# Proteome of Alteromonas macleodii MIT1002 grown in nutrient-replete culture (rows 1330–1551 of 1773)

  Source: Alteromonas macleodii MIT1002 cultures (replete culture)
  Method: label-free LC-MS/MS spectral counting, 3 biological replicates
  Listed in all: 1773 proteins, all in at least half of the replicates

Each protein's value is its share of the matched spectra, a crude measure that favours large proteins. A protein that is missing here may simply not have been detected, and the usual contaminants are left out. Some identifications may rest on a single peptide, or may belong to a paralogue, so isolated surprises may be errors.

VTP51237.1: 0.017%; VTP56476.1 (type II secretion system protein M (GspM)): 0.017%; VTP55525.1 (Mechanosensitive ion channel): 0.017%; VTP51123.1 (Late competence development protein ComFB): 0.017%; VTP51242.1 (Protein of unknown function (DUF3379)): 0.017%; VTP51532.1 (Beta-barrel assembly machine subunit BamE): 0.017%; VTP50521.1 (NhaC family): 0.017%; VTP54002.1 (antitoxin CptB): 0.017%; VTP56166.1 (GntR family): 0.017%; VTP50403.1 (Transposase DDE domain-containing protein): 0.017%; VTP50816.1 (phospholipid transport system transporter-binding protein): 0.017%; VTP51324.1 (hypothetical protein MIT1002_01325): 0.017%; VTP50989.1 (3-hydroxyacyl-[acyl-carrier-protein] dehydratase): 0.017%; VTP55054.1 (Protein of unknown function (DUF1439)): 0.017%.
VTP50489.1 (sec-independent protein translocase protein TatA): 0.017%; VTP58108.1 (hypothetical protein MIT1002_04201): 0.017%; VTP51115.1 (phage shock protein B): 0.017%; VTP51506.1 (anthranilate synthase): 0.017%; VTP52388.1 (hypothetical protein MIT1002_01889): 0.017%; VTP56348.1 (FecR family protein): 0.017%; VTP55748.1 (ubiquinone biosynthesis protein UbiJ): 0.017%; VTP53749.1 (outer membrane lipoprotein): 0.017%; VTP55020.1 (iron complex outermembrane recepter protein): 0.017%; VTP53641.1 (4-phosphoerythronate dehydrogenase): 0.017%; VTP52184.1 (alkyl hydroperoxide reductase subunit F): 0.017%; VTP51512.1 (translation factor SUA5): 0.017%; VTP53141.1 (NAD(P)-dependent dehydrogenase): 0.017%; VTP52630.1 (DNA recombination protein RmuC): 0.017%.
VTP50884.1 (MipA/OmpV family): 0.017%; VTP50541.1 (TonB protein C-terminal): 0.017%; VTP51464.1 (Succinylglutamate desuccinylase / Aspartoacylase family protein): 0.017%; VTP52560.1 (glutathione peroxidase): 0.017%; VTP51893.1 (Glycosyltransferase involved in cell wall bisynthesis): 0.017%; VTP53618.1 (zinc-binding alcohol dehydrogenase family protein): 0.017%; VTP56086.1 (DNA mismatch repair protein MutL): 0.017%; VTP52644.1 (acyl-CoA thioesterase-2): 0.017%; VTP52448.1 (lipoprotein NlpI): 0.017%; VTP56104.1 (Fur family): 0.017%; VTP56613.1 (glycerate dehydrogenase): 0.017%; VTP50562.1 (hypothetical protein MIT1002_00583): 0.017%; VTP52160.1 (ribosome-binding factor A): 0.017%; VTP50401.1 (nitrogen regulatory protein P-II family): 0.017%.
VTP52096.1 (UPF0755 protein): 0.017%; VTP55074.1 (alcohol dehydrogenase (cytochrome c)): 0.017%; VTP54320.1 (iron complex outermembrane recepter protein): 0.015%, found in 2 of 3; VTP53179.1 (methyl-accepting chemotaxis protein): 0.015%; VTP50610.1 (2-C-methyl-D-erythritol 4-phosphate cytidylyltransferase): 0.015%, found in 2 of 3; VTP51078.1 (response regulator receiver protein): 0.015%, found in 2 of 3; VTP52162.1 (tRNA pseudouridine synthase B): 0.015%, found in 2 of 3; VTP51873.1 (Glycosyltransferase involved in cell wall bisynthesis): 0.015%; VTP54612.1 (Cu(I)/Ag(I) efflux system membrane protein CusA/SilA): 0.015%; VTP58114.1 (replication region DNA-binding N-term): 0.015%; VTP50753.1 (hypothetical protein MIT1002_00775): 0.015%, found in 2 of 3; VTP51914.1 (beta-N-acetylhexosaminidase): 0.015%, found in 2 of 3; VTP52498.1 (succinate dehydrogenase subunit C): 0.015%; VTP50743.1 (long-chain acyl-CoA synthetase): 0.015%.
VTP53309.1 (hypothetical protein MIT1002_02358): 0.015%; VTP50862.1 (hypothetical protein MIT1002_00885): 0.015%; VTP53785.1 (hypothetical protein MIT1002_02608): 0.015%; VTP50006.1 (Protein of unknown function (DUF2489)): 0.015%; VTP56558.1 (protein SCO1/2): 0.015%; VTP54702.1 (Uracil-DNA glycosylase): 0.015%; VTP52588.1: 0.015%; VTP56718.1 (HDIG domain-containing protein): 0.015%; VTP54468.1 (Protein of unknown function (DUF3010)): 0.015%; VTP56220.1 (hypothetical protein MIT1002_03857): 0.015%; VTP50002.1 (hypothetical protein MIT1002_00005): 0.015%; VTP55650.1 (hypothetical protein MIT1002_03579): 0.015%; VTP50681.1 (Anthranilate phosphoribosyltransferase): 0.015%; VTP50237.1 (OmpR family): 0.015%.
VTP52800.1 (2-hydroxymuconate semialdehyde hydrolase): 0.015%; VTP52026.1 (Na+/H+-dicarboxylate symporter): 0.015%; VTP51504.1 (anthranilate phosphoribosyltransferase): 0.015%; VTP50898.1 (ABC-2 type transport system permease protein): 0.015%; VTP51035.1 (glutamine amidotransferase): 0.015%; VTP50349.1 (hypothetical protein MIT1002_00359): 0.015%; VTP50808.1 (lipopolysaccharide export system protein LptC): 0.015%; VTP52432.1 (hypothetical protein MIT1002_01911): 0.015%; VTP53947.1 (thiamine-phosphate kinase): 0.015%; VTP51062.1 (flagellum-specific ATP synthase): 0.015%; VTP50759.1 (dimethyladenosine transferase): 0.015%; VTP50463.1 (OmpR family): 0.015%; VTP50348.1 (hypothetical protein MIT1002_00358): 0.015%; VTP54233.1 (PEP-CTERM/EpsH1 system associated): 0.015%.
VTP51924.1 (lipoprotein-releasing system permease protein): 0.015%; VTP54181.1 (UPF0441/DUF1190 family): 0.015%; VTP51196.1 ([LSU ribosomal protein L3P]-glutamine N5-methyltransferase): 0.015%; VTP56306.1 (diguanylate cyclase): 0.015%; VTP52008.1 (PIG3 family): 0.015%; VTP53578.1 (hydroxyacylglutathione hydrolase): 0.015%; VTP55762.1 (Response regulator c-di-GMP phosphodiesterase): 0.015%; VTP53969.1 (DNA repair protein RadA/Sms): 0.015%; VTP50508.1 (Glucose/arabinose dehydrogenase): 0.015%; VTP56084.1 (tRNA dimethylallyltransferase): 0.015%; VTP50325.1 (hypothetical protein MIT1002_00335): 0.015%; VTP51368.1 (hypothetical protein MIT1002_01351): 0.015%; VTP51906.1 (hypothetical protein MIT1002_01639): 0.015%; VTP54913.1 (DNA polymerase III): 0.015%.
VTP51103.1: 0.015%; VTP52866.1 (cytochrome c oxidase cbb3-type subunit 1): 0.015%; VTP54949.1 (hypothetical protein MIT1002_03215): 0.015%; VTP50789.1 (ABC-type amino acid transport substrate-binding protein): 0.015%; VTP55181.1 (curli production assembly/transport component CsgG): 0.015%; VTP55349.1 (miniconductance mechanosensitive channel): 0.015%; VTP51760.1 (HxlR family): 0.015%; VTP51081.1 (chemotaxis family): 0.015%; VTP52306.1 (hypothetical protein MIT1002_01847): 0.015%; VTP50802.1 (UPF0042 nucleotide-binding protein): 0.015%; VTP54919.1 (lipopolysaccharide export system permease protein): 0.015%; VTP52258.1 (protein of unknown function (DUF4826)): 0.015%; VTP53022.1 (arsenate reductase): 0.015%; VTP51300.1 (Enoyl-CoA hydratase/carnithine racemase): 0.015%.
VTP52584.1 (PilZ domain-containing protein): 0.015%; VTP50861.1 (hypothetical protein MIT1002_00884): 0.015%; VTP53737.1 (2-keto-4-pentenoate hydratase/2-oxohepta-3-ene-1): 0.015%; VTP55501.1 (uridine kinase): 0.015%; VTP50933.1 (sodium transport system permease protein): 0.015%; VTP54585.1 (UDP-N-acetylmuramate--L-alanine ligase): 0.015%, found in 2 of 3; VTP52928.1 (Protein of unknown function (DUF3360)): 0.013%, found in 2 of 3; VTP54616.1 (Outer membrane protein TolC): 0.013%; VTP53189.1 (UPF0271 protein): 0.013%, found in 2 of 3; VTP51670.1 (LysR family): 0.013%, found in 2 of 3; VTP50813.1 (phospholipid/cholesterol/gamma-HCH transport system permease protein): 0.013%, found in 2 of 3; VTP56222.1 (iron complex outermembrane recepter protein): 0.013%; VTP50875.1 (exonuclease SbcC): 0.013%; VTP50438.1 (type IV pilus assembly protein PilM): 0.013%.
VTP51454.1 (ATP-binding cassette): 0.013%; VTP52532.1 (maltose/moltooligosaccharide transporter): 0.013%; VTP51942.1 (HD-like signal output (HDOD) domain): 0.013%; VTP52698.1 (deoxyribodipyrimidine photo-lyase): 0.013%; VTP53012.1 (glycine cleavage system transcriptional repressor): 0.013%; VTP51124.1 (3-dioxygenase apoenzyme): 0.013%; VTP50127.1 (Predicted esterase of the alpha/beta hydrolase fold): 0.013%; VTP55536.1 (LuxR family): 0.013%; VTP52062.1 (OmpR family): 0.013%; VTP52322.1 (DNA polymerase III): 0.013%; VTP50332.1 (protein of unknown function (DUF305)): 0.013%; VTP54396.1 (protein of unknown function (DUF748)): 0.013%; VTP56686.1 (S subunit): 0.013%; VTP50052.1 (3-deoxy-D-manno-octulosonic acid kinase): 0.013%.
VTP50177.1 (LacI family): 0.013%; VTP55307.1 (SIR2-like domain-containing protein): 0.013%, found in 2 of 3; VTP50522.1 (beta-N-acetylhexosaminidase): 0.013%, found in 2 of 3; VTP54772.1 (Osmotically-inducible protein OsmY): 0.013%, found in 2 of 3; VTP55760.1 (His Kinase A (phospho-acceptor) domain-containing protein): 0.013%, found in 2 of 3; VTP50082.1 (putative membrane protein): 0.013%, found in 2 of 3; VTP52622.1 (L-serine ammonia-lyase): 0.013%; VTP52954.1 (outer membrane lipoprotein carrier protein): 0.013%; VTP50882.1 (histidine ammonia-lyase): 0.013%; VTP51340.1 (Holliday junction DNA helicase subunit RuvB): 0.013%; VTP55531.1 (Uncharacterized conserved protein): 0.013%; VTP56046.1 (fructokinase): 0.013%; VTP54895.1 (metal dependent phosphohydrolase): 0.013%; VTP51958.1 (hydroxymethylglutaryl-CoA lyase): 0.013%.
VTP50212.1 (rod shape-determining protein MreC): 0.013%; VTP50513.1 (Selenocysteine lyase/Cysteine desulfurase): 0.013%; VTP54356.1 (betaine aldehyde dehydrogenase): 0.013%; VTP50845.1 (NodT family): 0.013%; VTP50822.1 (cell division protein ZapE): 0.013%; VTP54133.1 (cysteine desulfurase): 0.013%; VTP50758.1 (ApaG protein): 0.013%; VTP54604.1 (MraZ protein): 0.013%; VTP52102.1 (TatD DNase family protein): 0.013%; VTP56700.1 (tryptophan halogenase): 0.013%; VTP55101.1 (TonB-dependent receptor): 0.013%; VTP55345.1 (1-acyl-sn-glycerol-3-phosphate acyltransferases): 0.013%; VTP51215.1 (cold-shock DNA-binding protein family): 0.013%; VTP53037.1 (Protein of unknown function (DUF3108)): 0.013%.
VTP50631.1 (Response regulator receiver domain-containing protein): 0.013%; VTP50357.1 (hydroxypyruvate isomerase): 0.013%; VTP53935.1 (chemotaxis protein MotB): 0.013%; VTP50866.1 (Ohr subfamily): 0.013%; VTP56414.1 (amidase): 0.013%; VTP50736.1 (outer membrane transport energization protein ExbB): 0.013%; VTP50382.1 (hypothetical protein MIT1002_00397): 0.013%; VTP50735.1 (Protein of unknown function (DUF3450)): 0.013%; VTP53957.1 (diaminohydroxyphosphoribosylaminopyrimidine deaminase): 0.013%; VTP55175.1 (L-lactate dehydrogenase (cytochrome)): 0.013%; VTP53901.1 (D-lactate dehydrogenase): 0.013%; VTP51174.1 (hypothetical protein MIT1002_01206): 0.013%, found in 2 of 3; VTP50535.1 (serine hydroxymethyltransferase): 0.013%, found in 2 of 3; VTP50337.1 (2-haloacid dehalogenase): 0.011%, found in 2 of 3.
VTP51113.1 (Fis family): 0.011%, found in 2 of 3; VTP50526.1 (alanine racemase): 0.011%, found in 2 of 3; VTP51458.1 (Protein N-acetyltransferase): 0.011%, found in 2 of 3; VTP51540.1 (Fatty acid cis/trans isomerase (CTI)): 0.011%, found in 2 of 3; VTP52146.1 (TonB-dependent Receptor Plug Domain): 0.011%, found in 2 of 3; VTP52908.1 (Excinuclease ABC subunit C): 0.011%, found in 2 of 3; VTP55475.1 (Na+-transporting NADH:ubiquinone oxidoreductase subunit D): 0.011%, found in 2 of 3; VTP50181.1 (SSS family): 0.011%, found in 2 of 3; VTP56422.1 (Fis family transcriptional regulator): 0.011%, found in 2 of 3; VTP51036.1 (Imidazole glycerol phosphate synthase subunit HisF): 0.011%, found in 2 of 3; VTP50217.1 (Predicted amidohydrolase): 0.011%, found in 2 of 3; VTP51008.1 (flagella synthesis protein FlgN): 0.011%, found in 2 of 3; VTP51936.1 (Protein of unknown function (DUF2750)): 0.011%, found in 2 of 3; VTP54784.1 (hypothetical protein MIT1002_03124): 0.011%.
VTP53823.1 (Lipid-binding SYLF domain-containing protein): 0.011%; VTP56116.1 (Putative adhesin): 0.011%, found in 2 of 3; VTP50055.1 (diguanylate cyclase/phosphodiesterase): 0.011%, found in 2 of 3; VTP52136.1 (Protein of unknown function (DUF3718)): 0.011%, found in 2 of 3; VTP53341.1 (DNA-binding transcriptional regulator): 0.011%; VTP54847.1 (PPK2 family): 0.011%; VTP55590.1 (hypothetical protein MIT1002_03549): 0.011%; VTP55923.1 (hypothetical protein MIT1002_03707): 0.011%; VTP55648.1 (Glycosyl transferase family 2): 0.011%; VTP56192.1 (LacI family): 0.011%; VTP51120.1 (maleylacetoacetate isomerase): 0.011%; VTP51128.1 (prolyl 4-hydroxylase): 0.011%; VTP50270.1 (hydrogenase expression/formation protein HypD): 0.011%; VTP53797.1 (Adenylate and Guanylate cyclase catalytic domain-containing protein): 0.011%.
VTP54247.1 (asparagine synthase (glutamine-hydrolysing)): 0.011%; VTP56228.1 (GTP cyclohydrolase I): 0.011%; VTP54219.1 (Trypsin-like peptidase domain-containing protein): 0.011%; VTP52060.1 (2-haloacid dehalogenase): 0.011%; VTP50324.1 (hypothetical protein MIT1002_00334): 0.011%; VTP55111.1 (L-rhamnose isomerase / sugar isomerase): 0.011%; VTP50155.1 (regulator of ribonuclease activity A): 0.011%; VTP56740.1 (ATP synthase F0 subcomplex C subunit): 0.011%; VTP50442.1 (GST-like protein): 0.011%; VTP54446.1 (hypothetical protein MIT1002_02953): 0.011%; VTP55153.1 (Uncharacterized conserved protein): 0.011%; VTP53265.1 (NADP-dependent 3-hydroxy acid dehydrogenase YdfG): 0.011%.